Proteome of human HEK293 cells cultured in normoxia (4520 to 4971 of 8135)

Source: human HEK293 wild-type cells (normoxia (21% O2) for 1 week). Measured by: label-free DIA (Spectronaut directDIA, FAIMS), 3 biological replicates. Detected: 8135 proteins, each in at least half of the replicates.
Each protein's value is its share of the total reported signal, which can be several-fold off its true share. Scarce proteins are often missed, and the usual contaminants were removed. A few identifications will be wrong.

Symbol,Description,Amount (ppm)
MTFMT,"Methionyl-tRNA formyltransferase, mitochondrial",14
BICD2,Protein bicaudal D homolog 2,14
COG4,Conserved oligomeric Golgi complex subunit 4,14
NRP1,Neuropilin-1,14
DAPK1,Death-associated protein kinase 1,14
BLTP2,Bridge-like lipid transfer protein family member 2,14
RRAGB,Ras-related GTP-binding protein B,14
DOCK1,Dedicator of cytokinesis protein 1,14
NEURL4,Neuralized-like protein 4,14
FAM169A,Soluble lamin-associated protein of 75 kDa,14
C8orf82,UPF0598 protein C8orf82,14
ARHGEF12,Rho guanine nucleotide exchange factor 12,14
CCDC59,Thyroid transcription factor 1-associated protein 26,14
ERCC4,DNA repair endonuclease XPF,14
TMEM181,Transmembrane protein 181,14
SNAPC4,snRNA-activating protein complex subunit 4,14
CIAO2A,Cytosolic iron-sulfur assembly component 2A,14
DUS3L,tRNA-dihydrouridine(47) synthase [NAD(P)(+)]-like,14
HIKESHI,Protein Hikeshi,14
GPATCH11,G patch domain-containing protein 11,14
C9orf78,Splicing factor C9orf78,14
SCARF2,Scavenger receptor class F member 2,14
TRIM32,E3 ubiquitin-protein ligase TRIM32,14
GPC3,Glypican-3,14
TRIAP1,TP53-regulated inhibitor of apoptosis 1,14
BCAP29,B-cell receptor-associated protein 29,14
DNM3,Dynamin-3,14
IGSF3,Immunoglobulin superfamily member 3,14
FOXC1,Forkhead box protein C1,14
LAMTOR4,Ragulator complex protein LAMTOR4,14
UBIAD1,UbiA prenyltransferase domain-containing protein 1,14
CDK6,Cyclin-dependent kinase 6,14
UBE4B,Ubiquitin conjugation factor E4 B,14
PRR14,Proline-rich protein 14,14
LXN,Latexin,14
PIP4K2B,Phosphatidylinositol 5-phosphate 4-kinase type-2 beta,14
MSRB3,Methionine-R-sulfoxide reductase B3,14
NDUFAF1,"Complex I intermediate-associated protein 30, mitochondrial",14
RAB11FIP5,Rab11 family-interacting protein 5,14
MED24,Mediator of RNA polymerase II transcription subunit 24,14
PNISR,Arginine/serine-rich protein PNISR,14
PPFIBP1,Liprin-beta-1,14
DNPH1,5-hydroxymethyl-dUMP N-hydrolase,13
BRWD1,Bromodomain and WD repeat-containing protein 1,13
BARD1,BRCA1-associated RING domain protein 1,13
TAF8,Transcription initiation factor TFIID subunit 8,13
CENPU,Centromere protein U,13
ZNF888,Zinc finger protein 888,13
RUNX3,Runt-related transcription factor 3,13
ZNF148,Zinc finger protein 148,13
RPS6KA1,Ribosomal protein S6 kinase alpha-1,13
RETREG2,Reticulophagy regulator 2,13
PHC1,Polyhomeotic-like protein 1,13
BRAT1,Integrator complex assembly factor BRAT1,13
FIBP,Acidic fibroblast growth factor intracellular-binding protein,13
MED12,Mediator of RNA polymerase II transcription subunit 12,13
SPECC1,Cytospin-B,13
CMBL,Carboxymethylenebutenolidase homolog,13
TPD52L1,Tumor protein D53,13
KIF13B,Kinesin-like protein KIF13B,13
FAM91A1,Protein FAM91A1,13
UBE2S,Ubiquitin-conjugating enzyme E2 S,13
HGSNAT,Heparan-alpha-glucosaminide N-acetyltransferase,13
GRK6,G protein-coupled receptor kinase 6,13
CREBBP,CREB-binding protein,13
CDCA2,Cell division cycle-associated protein 2,13
SPARC,SPARC,13
ACTR1B,Beta-centractin,13
TP53BP2,Apoptosis-stimulating of p53 protein 2,13
PLEKHA7,Pleckstrin homology domain-containing family A member 7,13
FAM89A,Protein FAM89A,13
TAX1BP1,Tax1-binding protein 1,13
OBSL1,Obscurin-like protein 1,13
NFYA,Nuclear transcription factor Y subunit alpha,13
CDKN2AIPNL,CDKN2AIP N-terminal-like protein,13
RNF25,E3 ubiquitin-protein ligase RNF25,13
TMEM41B,Transmembrane protein 41B,13
BORCS6,BLOC-1-related complex subunit 6,13
ZNF687,Zinc finger protein 687,13
SFXN2,Sideroflexin-2,13
GDAP1,Ganglioside-induced differentiation-associated protein 1,13
CRELD1,Protein disulfide isomerase CRELD1,13
THAP11,THAP domain-containing protein 11,13
PSME4,Proteasome activator complex subunit 4,13
TARS3,"Threonine--tRNA ligase 2, cytoplasmic",13
GPATCH1,G patch domain-containing protein 1,13
TAPT1,Transmembrane anterior posterior transformation protein 1 homolog,13
NUBPL,Iron-sulfur cluster transfer protein NUBPL,13
MTHFR,Methylenetetrahydrofolate reductase (NADPH),13
CA5B,"Carbonic anhydrase 5B, mitochondrial",13
STAG1,Cohesin subunit SA-1,13
SGF29,SAGA-associated factor 29,13
EML1,Echinoderm microtubule-associated protein-like 1,13
METTL16,RNA N(6)-adenosine-methyltransferase METTL16,13
CNN2,Calponin-2,13
INPP5F,Phosphatidylinositide phosphatase SAC2,13
CC2D1B,Coiled-coil and C2 domain-containing protein 1B,13
KLHL13,Kelch-like protein 13,13
FNBP1,Formin-binding protein 1,13
UBASH3B,Ubiquitin-associated and SH3 domain-containing protein B,13
HMGCL,"Hydroxymethylglutaryl-CoA lyase, mitochondrial",13
PRKCD,Protein kinase C delta type,13
MAPKAPK2,MAP kinase-activated protein kinase 2,13
SHCBP1,SHC SH2 domain-binding protein 1,13
GFUS,GDP-L-fucose synthase,13
RIOK2,Serine/threonine-protein kinase RIO2,13
DYNC2H1,Cytoplasmic dynein 2 heavy chain 1,13
C11orf68,UPF0696 protein C11orf68,13
GMEB2,Glucocorticoid modulatory element-binding protein 2,13
PRKAB1,5'-AMP-activated protein kinase subunit beta-1,13
RAB29,Ras-related protein Rab-7L1,13
LIN7B,Protein lin-7 homolog B,13
FBXO38,F-box only protein 38,13
UBL7,Ubiquitin-like protein 7,13
PALS1,Protein PALS1,13
POLR3D,DNA-directed RNA polymerase III subunit RPC4,13
BLOC1S1,Biogenesis of lysosome-related organelles complex 1 subunit 1,13
BCAS3,BCAS3 microtubule associated cell migration factor,13
ZNF362,Zinc finger protein 362,13
CDK7,Cyclin-dependent kinase 7,13
MTCL2,Microtubule cross-linking factor 2,13
CCNY,Cyclin-Y,13
CFAP36,Cilia- and flagella-associated protein 36,13
MED22,Mediator of RNA polymerase II transcription subunit 22,13
GCAT,"2-amino-3-ketobutyrate coenzyme A ligase, mitochondrial",13
ANKZF1,tRNA endonuclease ANKZF1,13
DNAJC21,DnaJ homolog subfamily C member 21,13
VPS50,Syndetin,13
USP48,Ubiquitin carboxyl-terminal hydrolase 48,13
ZNF24,Zinc finger protein 24,13
CASP8,Caspase-8,13
TMEM177,Transmembrane protein 177,13
LRRC41,Leucine-rich repeat-containing protein 41,13
CAMK2G,Calcium/calmodulin-dependent protein kinase type II subunit gamma,13
PLCB3,"1-phosphatidylinositol 4,5-bisphosphate phosphodiesterase beta-3",13
USP12,Ubiquitin carboxyl-terminal hydrolase 12,13
DPH1,2-(3-amino-3-carboxypropyl)histidine synthase subunit 1,13
TTC7B,Tetratricopeptide repeat protein 7B,13
EPHX4,Epoxide hydrolase 4,13
TPD52,Tumor protein D52,13
RECQL5,ATP-dependent DNA helicase Q5,13
PRMT3,Protein arginine N-methyltransferase 3,13
PEX5,Peroxisomal targeting signal 1 receptor,13
ACYP1,Acylphosphatase-1,13
SPATS2,Spermatogenesis-associated serine-rich protein 2,13
PCYT1A,Choline-phosphate cytidylyltransferase A,13
SLC41A3,Solute carrier family 41 member 3,13
CENPT,Centromere protein T,13
MAP4K5,Mitogen-activated protein kinase kinase kinase kinase 5,13
RIPK1,Receptor-interacting serine/threonine-protein kinase 1,13
TPRG1L,Tumor protein p63-regulated gene 1-like protein,13
ALG10,"Dol-P-Glc:Glc(2)Man(9)GlcNAc(2)-PP-Dol alpha-1,2-glucosyltransferase",13
GCLM,Glutamate--cysteine ligase regulatory subunit,13
MAN1A2,"Mannosyl-oligosaccharide 1,2-alpha-mannosidase IB",13
DDB2,DNA damage-binding protein 2,13
SPAG7,Sperm-associated antigen 7,13
SRR,Serine racemase,13
MRPL42,Large ribosomal subunit protein mL42,13
MAP3K7,Mitogen-activated protein kinase kinase kinase 7,13
HOMER1,Homer protein homolog 1,13
ZNF346,Zinc finger protein 346,13
NSD1,"Histone-lysine N-methyltransferase, H3 lysine-36 specific",13
WWP2,NEDD4-like E3 ubiquitin-protein ligase WWP2,13
HINT3,Adenosine 5'-monophosphoramidase HINT3,13
TBC1D9B,TBC1 domain family member 9B,13
RHBDD2,Rhomboid domain-containing protein 2,13
ZNF787,Zinc finger protein 787,13
IRF3,Interferon regulatory factor 3,13
POMGNT1,"Protein O-linked-mannose beta-1,2-N-acetylglucosaminyltransferase 1",13
SNCA,Alpha-synuclein,13
DROSHA,Ribonuclease 3,13
NUDT4,Diphosphoinositol polyphosphate phosphohydrolase 2,13
SGPP1,Sphingosine-1-phosphate phosphatase 1,13
TSPAN6,Tetraspanin-6,13
DGUOK,"Deoxyguanosine kinase, mitochondrial",13
PARS2,"Probable proline--tRNA ligase, mitochondrial",13
CAND2,Cullin-associated NEDD8-dissociated protein 2,13
ITSN1,Intersectin-1,13
MCUB,"Calcium uniporter regulatory subunit MCUb, mitochondrial",13
NCOR2,Nuclear receptor corepressor 2,13
ATP11A,Phospholipid-transporting ATPase IH,13
SYNJ2,Synaptojanin-2,13
SMURF1,E3 ubiquitin-protein ligase SMURF1,13
GTF2E1,General transcription factor IIE subunit 1,13
FLYWCH1,FLYWCH-type zinc finger-containing protein 1,13
POU3F2,"POU domain, class 3, transcription factor 2",13
IMPACT,Protein IMPACT,13
STAT5B,Signal transducer and activator of transcription 5B,13
NCKIPSD,NCK-interacting protein with SH3 domain,12
PHKA2,"Phosphorylase b kinase regulatory subunit alpha, liver isoform",12
RPS6KB1,Ribosomal protein S6 kinase beta-1,12
SARM1,NAD(+) hydrolase SARM1,12
APH1A,Gamma-secretase subunit APH-1A,12
AKT1,RAC-alpha serine/threonine-protein kinase,12
BUB1B,Mitotic checkpoint serine/threonine-protein kinase BUB1 beta,12
NME7,Nucleoside diphosphate kinase homolog 7,12
PTDSS1,Phosphatidylserine synthase 1,12
NR2F6,Nuclear receptor subfamily 2 group F member 6,12
MARS2,"Methionine--tRNA ligase, mitochondrial",12
USP30,Ubiquitin carboxyl-terminal hydrolase 30,12
PIK3AP1,Phosphoinositide 3-kinase adapter protein 1,12
NPTX1,Neuronal pentraxin-1,12
FAM120C,Constitutive coactivator of PPAR-gamma-like protein 2,12
GPR107,Protein GPR107,12
SLC16A2,Monocarboxylate transporter 8,12
KLHL15,Kelch-like protein 15,12
GINM1,Glycoprotein integral membrane protein 1,12
POLR3C,DNA-directed RNA polymerase III subunit RPC3,12
KIAA2013,Uncharacterized protein KIAA2013,12
POLE,DNA polymerase epsilon catalytic subunit A,12
CLSPN,Claspin,12
NT5C3B,7-methylguanosine phosphate-specific 5'-nucleotidase,12
SIPA1L3,Signal-induced proliferation-associated 1-like protein 3,12
PPP1R12C,Protein phosphatase 1 regulatory subunit 12C,12
EPHA4,Ephrin type-A receptor 4,12
TRAPPC12,Trafficking protein particle complex subunit 12,12
HLTF,Helicase-like transcription factor,12
APPL2,DCC-interacting protein 13-beta,12
DTNBP1,Dysbindin,12
ARMC8,Armadillo repeat-containing protein 8,12
DNAJC16,DnaJ homolog subfamily C member 16,12
OCM2/OCM,Oncomodulin-2,12
POLR2F,"DNA-directed RNA polymerases I, II, and III subunit RPABC2",12
CYBRD1,Plasma membrane ascorbate-dependent reductase CYBRD1,12
CCDC90B,"Coiled-coil domain-containing protein 90B, mitochondrial",12
WDR4,tRNA (guanine-N(7)-)-methyltransferase non-catalytic subunit WDR4,12
MUL1,Mitochondrial ubiquitin ligase activator of NFKB 1,12
AIFM2,Ferroptosis suppressor protein 1,12
ISCA1,"Iron-sulfur cluster assembly 1 homolog, mitochondrial",12
SORBS3,Vinexin,12
HDAC6,Protein deacetylase HDAC6,12
TP53I11,Tumor protein p53-inducible protein 11,12
SIPA1L2,Signal-induced proliferation-associated 1-like protein 2,12
CHD8,Chromodomain-helicase-DNA-binding protein 8,12
SCAMP4,Secretory carrier-associated membrane protein 4,12
TRAPPC6B,Trafficking protein particle complex subunit 6B,12
INTS6,Integrator complex subunit 6,12
CUSTOS,Protein CUSTOS,12
TIMM10B,Mitochondrial import inner membrane translocase subunit Tim10 B,12
COPS7B,COP9 signalosome complex subunit 7b,12
TCF25,Ribosome quality control complex subunit TCF25,12
PPP4R2,Serine/threonine-protein phosphatase 4 regulatory subunit 2,12
ERCC1,DNA excision repair protein ERCC-1,12
BABAM1,BRISC and BRCA1-A complex member 1,12
KLHL22,Kelch-like protein 22,12
KLHDC4,Kelch domain-containing protein 4,12
SPCS1,Signal peptidase complex subunit 1,12
L3MBTL3,Lethal(3)malignant brain tumor-like protein 3,12
KIF7,Kinesin-like protein KIF7,12
PAG1,Phosphoprotein associated with glycosphingolipid-enriched microdomains 1,12
DYM,Dymeclin,12
VANGL1,Vang-like protein 1,12
H1-1,Histone H1.1,12
CALCOCO2,Calcium-binding and coiled-coil domain-containing protein 2,12
PDPK1,3-phosphoinositide-dependent protein kinase 1,12
ING4,Inhibitor of growth protein 4,12
PEX16,Peroxisomal membrane protein PEX16,12
KDM6A,Lysine-specific demethylase 6A,12
WDR55,WD repeat-containing protein 55,12
EIF1AD,Probable RNA-binding protein EIF1AD,12
AKAP9,A-kinase anchor protein 9,12
ERICH5,Glutamate-rich protein 5,12
GSDME,Gasdermin-E,12
ZNHIT2,Zinc finger HIT domain-containing protein 2,12
NCOA7,Nuclear receptor coactivator 7,12
ATP9A,Probable phospholipid-transporting ATPase IIA,12
SLC38A10,Solute carrier family 38 member 10,12
ZNG1B/ZNG1A,Zinc-regulated GTPase metalloprotein activator 1B,12
MED19,Mediator of RNA polymerase II transcription subunit 19,12
LRFN3,Leucine-rich repeat and fibronectin type-III domain-containing protein 3,12
PLEKHA1,Pleckstrin homology domain-containing family A member 1,12
FHIP2A,FHF complex subunit HOOK interacting protein 2A,12
P3H2,Prolyl 3-hydroxylase 2,12
METTL17,"Ribosome assembly protein METTL17, mitochondrial",12
SLC7A2,Cationic amino acid transporter 2,12
DCUN1D1,DCN1-like protein 1,12
NEDD4,E3 ubiquitin-protein ligase NEDD4,12
CEP55,Centrosomal protein of 55 kDa,12
TRMT11,tRNA (guanine(10)-N(2))-methyltransferase TRMT11,12
CHM,Rab proteins geranylgeranyltransferase component A 1,12
RPP14,Ribonuclease P protein subunit p14,12
NMT2,Glycylpeptide N-tetradecanoyltransferase 2,12
SP3,Transcription factor Sp3,12
TRIM14,Tripartite motif-containing protein 14,12
PDZD11,PDZ domain-containing protein 11,12
FUT11,GDP-fucose protein O-fucosyltransferase 4,12
HSPA1L,Heat shock 70 kDa protein 1-like,12
MED29,Mediator of RNA polymerase II transcription subunit 29,12
POLR2J/POLR2J3,DNA-directed RNA polymerase II subunit RPB11-a,12
CENPS,Centromere protein S,12
MGST3,"Glutathione S-transferase 3, mitochondrial",12
CDR2,Cerebellar degeneration-related protein 2,12
ITGB5,Integrin beta-5,12
CCDC117,Coiled-coil domain-containing protein 117,12
GPATCH4,G patch domain-containing protein 4,12
SUV39H1,Histone-lysine N-methyltransferase SUV39H1,12
RAB31,Ras-related protein Rab-31,12
ITPRIP,"Inositol 1,4,5-trisphosphate receptor-interacting protein",12
COL4A1,Collagen alpha-1(IV) chain,12
SNUPN,Snurportin-1,12
COL18A1,Collagen alpha-1(XVIII) chain,12
SELENON,Selenoprotein N,12
CYTH2,Cytohesin-2,12
FASTKD3,"FAST kinase domain-containing protein 3, mitochondrial",12
DCP2,m7GpppN-mRNA hydrolase,12
B4GALT3,"Beta-1,4-galactosyltransferase 3",12
CBL,E3 ubiquitin-protein ligase CBL,12
CNOT7,CCR4-NOT transcription complex subunit 7,12
CETN3,Centrin-3,12
MGST2,Microsomal glutathione S-transferase 2,12
LRCH3,DISP complex protein LRCH3,12
RNF113A,E3 ubiquitin-protein ligase RNF113A,12
FYCO1,FYVE and coiled-coil domain-containing protein 1,12
RAB3D,Ras-related protein Rab-3D,12
ITPR1,"Inositol 1,4,5-trisphosphate-gated calcium channel ITPR1",12
COMMD10,COMM domain-containing protein 10,12
BORCS5,BLOC-1-related complex subunit 5,12
OXNAD1,Oxidoreductase NAD-binding domain-containing protein 1,12
SDC2,Syndecan-2,12
PSMG3,Proteasome assembly chaperone 3,12
TAGLN,Transgelin,12
SDHD,"Succinate dehydrogenase [ubiquinone] cytochrome b small subunit, mitochondrial",12
TMF1,TATA element modulatory factor,12
NRDE2,Nuclear exosome regulator NRDE2,12
PIGN,GPI ethanolamine phosphate transferase 1,12
HGH1,Protein HGH1 homolog,12
SMAP2,Stromal membrane-associated protein 2,12
FAM53C,Protein FAM53C,12
MEX3B,RNA-binding protein MEX3B,12
TIMP1,Metalloproteinase inhibitor 1,12
MON1B,Vacuolar fusion protein MON1 homolog B,12
GTF2H4,General transcription factor IIH subunit 4,12
PIEZO1,Piezo-type mechanosensitive ion channel component 1,12
ZNF711,Zinc finger protein 711,12
RPS6KA5,Ribosomal protein S6 kinase alpha-5,12
EPM2AIP1,EPM2A-interacting protein 1,12
CLU,Clusterin,12
ABCB8,Mitochondrial potassium channel ATP-binding subunit,12
LAMA3,Laminin subunit alpha-3,12
ZFAND6,AN1-type zinc finger protein 6,12
SUOX,"Sulfite oxidase, mitochondrial",12
PCF11,Pre-mRNA cleavage complex 2 protein Pcf11,12
GRK2,Beta-adrenergic receptor kinase 1,12
TFB2M,"Dimethyladenosine transferase 2, mitochondrial",11
UAP1L1,UDP-N-acetylhexosamine pyrophosphorylase-like protein 1,11
FTSJ1,tRNA (cytidine(32)/guanosine(34)-2'-O)-methyltransferase,11
MAPK9,Mitogen-activated protein kinase 9,11
KIRREL1,Kin of IRRE-like protein 1,11
CAV2,Caveolin-2,11
HDAC3,Histone deacetylase 3,11
NFXL1,NF-X1-type zinc finger protein NFXL1,11
SH3PXD2B,SH3 and PX domain-containing protein 2B,11
POLR3B,DNA-directed RNA polymerase III subunit RPC2,11
PDE6D,"Retinal rod rhodopsin-sensitive cGMP 3',5'-cyclic phosphodiesterase subunit delta",11
ZNF622,Cytoplasmic 60S subunit biogenesis factor ZNF622,11
TMUB2,Transmembrane and ubiquitin-like domain-containing protein 2,11
TARBP1,tRNA (guanosine(18)-2'-O)-methyltransferase TARBP1,11
STIM2,Stromal interaction molecule 2,11
SPAST,Spastin,11
MED8,Mediator of RNA polymerase II transcription subunit 8,11
JUN,Transcription factor Jun,11
ZNF292,Zinc finger protein 292,11
CNNM2,Metal transporter CNNM2,11
DBR1,Lariat debranching enzyme,11
TRAPPC11,Trafficking protein particle complex subunit 11,11
HDDC3,"Guanosine-3',5'-bis(diphosphate) 3'-pyrophosphohydrolase MESH1",11
SIRT3,"NAD-dependent protein deacetylase sirtuin-3, mitochondrial",11
TOP3B,DNA topoisomerase 3-beta-1,11
AGO2,Protein argonaute-2,11
KTI12,Protein KTI12 homolog,11
YEATS2,YEATS domain-containing protein 2,11
SERAC1,Protein SERAC1,11
TBC1D5,TBC1 domain family member 5,11
USP19,Ubiquitin carboxyl-terminal hydrolase 19,11
RAPGEF1,Rap guanine nucleotide exchange factor 1,11
L3HYPDH,Trans-3-hydroxy-L-proline dehydratase,11
GALNT11,Polypeptide N-acetylgalactosaminyltransferase 11,11
NDRG1,Protein NDRG1,11
TLCD3A,TLC domain-containing protein 3A,11
ZC3H7A,Zinc finger CCCH domain-containing protein 7A,11
TMEM201,Transmembrane protein 201,11
ANKRD28,Serine/threonine-protein phosphatase 6 regulatory ankyrin repeat subunit A,11
ARFGEF3,Brefeldin A-inhibited guanine nucleotide-exchange protein 3,11
NFIC,Nuclear factor 1 C-type,11
THNSL1,Threonine synthase-like 1,11
TRIM2,Tripartite motif-containing protein 2,11
NCOR1,Nuclear receptor corepressor 1,11
CCNH,Cyclin-H,11
MIB1,E3 ubiquitin-protein ligase MIB1,11
UBN1,Ubinuclein-1,11
EIPR1,EARP and GARP complex-interacting protein 1,11
EMSY,BRCA2-interacting transcriptional repressor EMSY,11
COMMD1,COMM domain-containing protein 1,11
ADAM17,Disintegrin and metalloproteinase domain-containing protein 17,11
FANCA,Fanconi anemia group A protein,11
APOBEC3C,DNA dC->dU-editing enzyme APOBEC-3C,11
METTL1,tRNA (guanine-N(7)-)-methyltransferase,11
FNDC3B,Fibronectin type III domain-containing protein 3B,11
TENM3,Teneurin-3,11
TRIP10,Cdc42-interacting protein 4,11
SELENOH,Selenoprotein H,11
MED30,Mediator of RNA polymerase II transcription subunit 30,11
THEM4,Acyl-coenzyme A thioesterase THEM4,11
RINT1,RAD50-interacting protein 1,11
MVK,Mevalonate kinase,11
MBOAT2,Membrane-bound glycerophospholipid O-acyltransferase 2,11
PCDHGC3,Protocadherin gamma-C3,11
SELENOF,Selenoprotein F,11
INPP1,Inositol polyphosphate 1-phosphatase,11
MARVELD2,MARVEL domain-containing protein 2,11
SUV39H2,Histone-lysine N-methyltransferase SUV39H2,11
PRUNE1,Exopolyphosphatase PRUNE1,11
NDUFV3,"NADH dehydrogenase [ubiquinone] flavoprotein 3, mitochondrial",11
DDA1,DET1- and DDB1-associated protein 1,11
MAP2K6,Dual specificity mitogen-activated protein kinase kinase 6,11
DNPEP,Aspartyl aminopeptidase,11
TOR3A,Torsin-3A,11
POLR3E,DNA-directed RNA polymerase III subunit RPC5,11
STK24,Serine/threonine-protein kinase 24,11
FAM120B,Constitutive coactivator of peroxisome proliferator-activated receptor gamma,11
COMMD9,COMM domain-containing protein 9,11
IGSF8,Immunoglobulin superfamily member 8,11
AVL9,Late secretory pathway protein AVL9 homolog,11
TMEM131,Transmembrane protein 131,11
TUSC3,Dolichyl-diphosphooligosaccharide--protein glycosyltransferase subunit TUSC3,11
ARIH2,E3 ubiquitin-protein ligase ARIH2,11
SMAP1,Stromal membrane-associated protein 1,11
PARP2,Poly [ADP-ribose] polymerase 2,11
PLXNA2,Plexin-A2,11
IL6ST,Interleukin-6 receptor subunit beta,11
WDR41,WD repeat-containing protein 41,11
RPP40,Ribonuclease P protein subunit p40,11
NYNRIN,Protein NYNRIN,11
FSTL1,Follistatin-related protein 1,11
NBR1,Next to BRCA1 gene 1 protein,11
ULK1,Serine/threonine-protein kinase ULK1,11
DDHD2,Triacylglycerol hydrolase DDHD2,11
GPATCH8,G patch domain-containing protein 8,11
MYORG,Myogenesis-regulating glycosidase,11
HEATR5B,HEAT repeat-containing protein 5B,11
STING1,Stimulator of interferon genes protein,11
POLG,DNA polymerase subunit gamma-1,11
EPS8L2,Epidermal growth factor receptor kinase substrate 8-like protein 2,11
WDCP,WD repeat and coiled-coil-containing protein,11
DGLUCY,"D-glutamate cyclase, mitochondrial",11
RNF149,E3 ubiquitin-protein ligase RNF149,11
MEMO1,Protein MEMO1,11
PPP1R13L,RelA-associated inhibitor,11
WDR83,WD repeat domain-containing protein 83,11
APBB1,Amyloid beta precursor protein binding family B member 1,11
ZNF143,Zinc finger protein 143,11
DESI1,Desumoylating isopeptidase 1,11